# SAOUHSC_01077 – DUF177 domain-containing protein, Staphylococcus aureus

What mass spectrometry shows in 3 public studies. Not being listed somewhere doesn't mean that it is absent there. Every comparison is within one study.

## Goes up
• monensin-resistant mutant 1 vs susceptible parent strain [Staphylococcus aureus USA300 JE2 strains grown in Mueller-Hinton broth]: 1.3x (n=2)
• monensin-resistant mutant 2 vs susceptible parent strain [Staphylococcus aureus USA300 JE2 strains grown in Mueller-Hinton broth]: 1.5x (n=2)
• monensin-resistant mutant 3 vs susceptible parent strain [Staphylococcus aureus USA300 JE2 strains grown in Mueller-Hinton broth]: 1.6x (n=2)
• monensin-resistant mutant 4 vs susceptible parent strain [Staphylococcus aureus USA300 JE2 strains grown in Mueller-Hinton broth]: 1.6x (n=2)
• 3.13 µM I16 vs DMSO, stationary phase [Staphylococcus aureus NCTC 8325 cultures in stationary growth phase]: 1.5x (n=3)

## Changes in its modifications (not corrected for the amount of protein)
• T6 phosphorylation (Q2FZF3): acidic pH 5.5 vs pH 7.4, wild type [Staphylococcus aureus NCTC 8325 cells]: 2.9x lower (n=4)